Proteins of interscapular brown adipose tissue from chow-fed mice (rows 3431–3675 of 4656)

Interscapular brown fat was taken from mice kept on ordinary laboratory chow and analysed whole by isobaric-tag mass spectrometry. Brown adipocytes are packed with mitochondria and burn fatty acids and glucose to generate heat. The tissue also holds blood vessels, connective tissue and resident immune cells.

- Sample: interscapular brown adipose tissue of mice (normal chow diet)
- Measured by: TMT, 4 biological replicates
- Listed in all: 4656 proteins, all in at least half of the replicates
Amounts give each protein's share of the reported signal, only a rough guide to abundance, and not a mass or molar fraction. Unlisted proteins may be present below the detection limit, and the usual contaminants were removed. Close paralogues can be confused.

Ifi205b [Q08619]: 44 ppm; Abhd17a [Q99JW1]: 44 ppm; Casp7 [P97864]: 43 ppm; Sephs1 [Q8BH69]: 43 ppm; Nemf [Q8CCP0]: 43 ppm; Wwc2 [Q6NXJ0]: 43 ppm; Lrrfip1 [Q3UZ39]: 43 ppm; Nubp2 [Q9R061]: 43 ppm; Ccdc93 [Q7TQK5]: 43 ppm; Coq3 [Q8BMS4]: 43 ppm.
Kif2a [P28740]: 43 ppm; Tbcc [Q8VCN9]: 43 ppm; Npl [Q9DCJ9]: 43 ppm; Ints9 [Q8K114]: 43 ppm; Tm9sf3 [Q9ET30]: 43 ppm; Fbl [P35550]: 43 ppm; Pank4 [Q80YV4]: 43 ppm; Rhoq [Q8R527]: 43 ppm; Nipsnap1 [O55125]: 43 ppm; Babam2 [Q8K3W0]: 43 ppm.
Cnot3 [Q8K0V4]: 43 ppm; Nvl [Q9DBY8]: 43 ppm; Il1rap [Q61730]: 43 ppm; Tanc1 [Q0VGY8]: 43 ppm; Rcor1 [Q8CFE3]: 43 ppm; Lsm3 [P62311]: 43 ppm; Gabpa [Q00422]: 43 ppm; Col18a1 [P39061]: 43 ppm; Isca1 [Q9D924]: 42 ppm; Sod3 [O09164]: 42 ppm.
Oga [Q9EQQ9]: 42 ppm; Mrps10 [Q80ZK0]: 42 ppm; Spast [Q9QYY8]: 42 ppm; Ric1 [Q69ZJ7]: 42 ppm; Ncor2 [E9Q9V3]: 42 ppm; Cog3 [Q8CI04]: 42 ppm; Parp4 [E9PYK3]: 42 ppm; C2cd2l [Q80X80]: 42 ppm; Ubl3 [Q9Z2M6]: 42 ppm; Ccdc90b [Q8C3X2]: 42 ppm.
Ifit1 [Q64282]: 42 ppm; Tgtp1 [Q62293]: 42 ppm; Tmx1 [Q8VBT0]: 42 ppm; Mrpl21 [Q9D1N9]: 42 ppm; Pum1 [Q80U78]: 42 ppm; Mff [Q6PCP5]: 42 ppm; Fndc1 [E9Q043]: 42 ppm; Rint1 [Q8BZ36]: 42 ppm; Klhdc4 [Q921I2]: 42 ppm; Pdlim3 [O70209]: 42 ppm.
Bpnt2 [Q80V26]: 42 ppm; Elac2 [Q80Y81]: 42 ppm; Ppfia1 [B2RXQ2]: 42 ppm; Dctn4 [Q8CBY8]: 42 ppm; Psme3 [P61290]: 42 ppm; Sp100 [E9QA05]: 42 ppm; Pcdh1 [Q8CFX3]: 42 ppm; Abi3 [Q8BYZ1]: 42 ppm; Yes1 [Q04736]: 42 ppm; Cntnap1 [O54991]: 41 ppm.
Stard7 [Q8R1R3]: 41 ppm; Rhob [P62746]: 41 ppm; Tgoln1 [Q62313]: 41 ppm; Smu1 [Q3UKJ7]: 41 ppm; Rbbp5 [Q8BX09]: 41 ppm; Numb [Q9QZS3]: 41 ppm; Lsm14a [Q8K2F8]: 41 ppm; Col5a1 [O88207]: 41 ppm; Adissp [Q9D1K7]: 41 ppm; Cmc1 [Q9CPZ8]: 41 ppm.
Unc119b [Q8C4B4]: 41 ppm; Abca8b [Q8K440]: 41 ppm; Mrpl41 [Q9CQN7]: 41 ppm; Nup43 [P59235]: 41 ppm; Bag5 [Q8CI32]: 41 ppm; Rnf113a2 [Q14B01]: 41 ppm; Igkv9-120 [P01639]: 41 ppm; Mdn1 [A2ANY6]: 41 ppm; Derl1 [Q99J56]: 41 ppm; Lcat [P16301]: 41 ppm.
Vps50 [Q8CI71]: 41 ppm; Ylpm1 [D3YWX2]: 41 ppm; Ptprc [P06800]: 41 ppm; Masp1 [P98064]: 41 ppm; Pex3 [Q9QXY9]: 41 ppm; Nudcd1 [Q6PIP5]: 41 ppm; Rpl30 [P62889]: 41 ppm; Trappc5 [Q9CQA1]: 41 ppm; Myo5b [P21271]: 41 ppm; Crip1 [P63254]: 41 ppm.
Arhgef7 [Q9ES28]: 41 ppm; Zc3h7b [F8VPP8]: 41 ppm; Adgrf5 [G5E8Q8]: 41 ppm; P4ha1 [Q60715]: 41 ppm; Mapk3 [Q63844]: 41 ppm; Amdhd2 [Q8JZV7]: 41 ppm; Grn [P28798]: 41 ppm; Pals1 [Q9JLB2]: 41 ppm; Pcnt [P48725]: 41 ppm; Tmem263 [Q9DAM7]: 41 ppm.
Scd1 [P13516]: 41 ppm; Fbxo21 [Q8VDH1]: 41 ppm; Jam3 [Q9D8B7]: 41 ppm; Bcar1 [Q61140]: 41 ppm; Stx8 [O88983]: 40 ppm; Mtmr3 [Q8K296]: 40 ppm; Edf1 [Q9JMG1]: 40 ppm; D2hgdh [Q8CIM3]: 40 ppm; Mrpl27 [Q99N92]: 40 ppm; Smim12 [Q78RX3]: 40 ppm.
Sipa1l1 [Q8C0T5]: 40 ppm; Ilkap [Q8R0F6]: 40 ppm; Slc25a25 [A2ASZ8]: 40 ppm; Ascc2 [Q91WR3]: 40 ppm; Slc52a2 [Q9D8F3]: 40 ppm; Abi2 [P62484]: 40 ppm; Eif4h [Q9WUK2]: 40 ppm; Abhd12 [Q99LR1]: 40 ppm; Tm9sf4 [Q8BH24]: 40 ppm; Fibp [Q9JI19]: 40 ppm.
Fam107b [Q3TGF2]: 40 ppm; Wdr91 [Q7TMQ7]: 40 ppm; Nipbl [Q6KCD5]: 40 ppm; Sec24b [Q80ZX0]: 40 ppm; Adcy6 [Q01341]: 40 ppm; Ncor1 [Q60974]: 40 ppm; Slc35a1 [Q61420]: 40 ppm; Rp2 [Q9EPK2]: 40 ppm; Tgfbrap1 [Q3UR70]: 39 ppm; Rbsn [Q80Y56]: 39 ppm.
Traf7 [Q922B6]: 39 ppm; Bub3 [Q9WVA3]: 39 ppm; Ubr3 [Q5U430]: 39 ppm; Pde5a [Q8CG03]: 39 ppm; Lman2l [P59481]: 39 ppm; Mars2 [Q499X9]: 39 ppm; Cryl1 [Q99KP3]: 39 ppm; Serpinb1a [Q9D154]: 39 ppm; Thoc3 [Q8VE80]: 39 ppm; Ctsh [P49935]: 39 ppm.
Rabep2 [Q91WG2]: 39 ppm; Myh2 [G3UW82]: 39 ppm; Papss1 [Q60967]: 39 ppm; Tha1 [Q6XPS7]: 39 ppm; Rbm8a [Q9CWZ3]: 39 ppm; Ppp1r3d [A2AJW4]: 39 ppm; Smad3 [Q8BUN5]: 39 ppm; Creld2 [Q9CYA0]: 39 ppm; Klhl41 [A2AUC9]: 39 ppm; Chid1 [Q922Q9]: 39 ppm.
Arhgef28 [P97433]: 39 ppm; Alg13 [Q9D8C3]: 39 ppm; Ripor1 [Q68FE6]: 39 ppm; Qtrt1 [Q9JMA2]: 39 ppm; Xrn1 [F8VQ87]: 39 ppm; Ccdc91 [Q9D8L5]: 39 ppm; Sec24c [G3X972]: 39 ppm; Sh3d19 [Q91X43]: 39 ppm; Ube2h [P62257]: 39 ppm; Mcrip2 [Q9CQB2]: 39 ppm.
Phyhd1 [Q9DB26]: 39 ppm; Ptp4a2 [O70274]: 39 ppm; Arhgef17 [Q80U35]: 38 ppm; Slc25a17 [O70579]: 38 ppm; Ranbp6 [Q8BIV3]: 38 ppm; Eppk1 [Q8R0W0]: 38 ppm; Polr2a [P08775]: 38 ppm; Rbpms [Q9WVB0]: 38 ppm; Zpr1 [Q62384]: 38 ppm; Akap5 [D3YVF0]: 38 ppm.
Slc25a33 [Q3TZX3]: 38 ppm; Acyp1 [P56376]: 38 ppm; Slc25a26 [Q5U680]: 38 ppm; Tatdn1 [Q6P8M1]: 38 ppm; Agfg2 [Q80WC7]: 38 ppm; Kpna1 [Q60960]: 38 ppm; Pex1 [Q5BL07]: 38 ppm; Gramd4 [Q8CB44]: 38 ppm; Abi3bp [E9Q8E3]: 38 ppm; Synj2bp [Q9D6K5]: 38 ppm.
Pggt1b [Q8BUY9]: 38 ppm; Arl1 [P61211]: 38 ppm; Urgcp [Q5NCI0]: 38 ppm; Ankrd28 [Q505D1]: 38 ppm; Fbxo38 [Q8BMI0]: 38 ppm; Alg1 [Q921Q3]: 38 ppm; Ifih1 [Q8R5F7]: 37 ppm; Stab1 [Q8R4Y4]: 37 ppm; Fhip2a [Q8CDM8]: 37 ppm; Tmem245 [B1AZA5]: 37 ppm.
Tmcc1 [Q69ZZ6]: 37 ppm; Ak4 [Q9WUR9]: 37 ppm; Acbd6 [Q9D061]: 37 ppm; Gtf3c1 [Q8K284]: 37 ppm; Saraf [Q8R3Q0]: 37 ppm; Xrn2 [Q9DBR1]: 37 ppm; Ppie [Q9QZH3]: 37 ppm; Nudt16 [Q6P3D0]: 37 ppm; Wdtc1 [Q80ZK9]: 37 ppm; Bcl7b [Q921K9]: 37 ppm.
Igsf8 [Q8R366]: 37 ppm; Ushbp1 [Q8R370]: 37 ppm; Pex11g [Q6P6M5]: 37 ppm; Fbln1 [Q08879]: 37 ppm; Cpd [O89001]: 37 ppm; Cyria [Q8BHZ0]: 37 ppm; Lhpp [Q9D7I5]: 37 ppm; Adrb3 [P25962]: 37 ppm; Fuca1 [Q99LJ1]: 36 ppm; Nrp2 [O35375]: 36 ppm.
Mrps2 [Q924T2]: 36 ppm; Gm20521 [D3Z5F7]: 36 ppm; Cpsf2 [O35218]: 36 ppm; Vta1 [Q9CR26]: 36 ppm; Tyw1 [Q8BJM7]: 36 ppm; Mndal [D0QMC3]: 36 ppm; Zdhhc5 [Q8VDZ4]: 36 ppm; Cdc42ep1 [Q91W92]: 36 ppm; Hspbp1 [Q99P31]: 36 ppm; Gsta2 [P10648]: 36 ppm.
Zc3h18 [Q0P678]: 36 ppm; Nelfb [Q8C4Y3]: 36 ppm; Stk3 [Q9JI10]: 36 ppm; Cnst [Q8CBC4]: 36 ppm; Khk [E9Q1Q9]: 36 ppm; Aqr [Q8CFQ3]: 36 ppm; Noct [O35710]: 36 ppm; Fxn [O35943]: 36 ppm; Lgmn [O89017]: 36 ppm; Protein C19orf12 homolog (Q8WUR0): 36 ppm.
Maea [Q4VC33]: 36 ppm; Kcnj8 [P97794]: 36 ppm; Ccdc167 [Q9D162]: 36 ppm; Dtna [Q9D2N4]: 36 ppm; Mterf3 [Q8R3J4]: 36 ppm; Gba2 [Q69ZF3]: 36 ppm; Mrps17 [Q9CQE3]: 36 ppm; Plekho2 [Q8K124]: 36 ppm; Ctdp1 [Q7TSG2]: 36 ppm; Dguok [Q9QX60]: 36 ppm.
Fkbp1a [P26883]: 35 ppm; Smpd2 [O70572]: 35 ppm; Esf1 [Q3V1V3]: 35 ppm; Uhrf1bp1 [B2KF50]: 35 ppm; Nostrin [Q6WKZ7]: 35 ppm.